## ap2a1, AP-2 complex subunit alpha in Danio rerio [X1WD71]

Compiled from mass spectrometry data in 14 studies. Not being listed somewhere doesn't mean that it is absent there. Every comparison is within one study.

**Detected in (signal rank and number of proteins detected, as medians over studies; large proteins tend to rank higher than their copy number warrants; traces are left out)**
• gastrointestinal tract: rank 120 of 1700 (1 study)
• sperm: rank 380 of 4700 (1 study)
• larva: rank 390 of 3700 (2 studies, 280 to 500)
• telencephalon: rank 180 of 700 (1 study)
• atrium: rank 600 of 5300 (1 study)
• eye: rank 450 of 2700 (1 study)
• tectum and habenula: rank 240 of 720 (1 study)
• ventricle: rank 730 of 5000 (1 study)
• medulla oblongata: rank 250 of 580 (1 study)
• embryo: rank 830 of 4600 (2 studies, 820 to 850)
• larval trunk: rank 990 of 5700 (1 study)
• liver: rank 1100 of 5200 (1 study)
• testis: rank 640 of 1100 (1 study)
• endothelial cells: rank 960 of 2000 (1 study)
• heart: rank 810 of 1200 (1 study)

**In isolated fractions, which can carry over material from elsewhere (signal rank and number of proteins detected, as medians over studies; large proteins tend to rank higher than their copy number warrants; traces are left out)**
• retina photoreceptors, outer segments: rank 120 of 1000 (1 study)